**At5g59210, Myosin heavy chain-like protein, Arabidopsis thaliana**

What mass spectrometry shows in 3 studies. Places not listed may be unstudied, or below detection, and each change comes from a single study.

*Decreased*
- pNHP2 line vs wild type — leaves of 28-day-old Arabidopsis thaliana plants — 1.6x (n=3)
- 96 h white light vs 0 h (etiolated) — whole seedlings of Arabidopsis thaliana Col-0 grown 3 days in the dark — 120x (n=3)
- 150 mM NaCl for 2 days vs untreated, in Col-0 — seedlings of Arabidopsis thaliana Col-0 — 1.9x (n=3)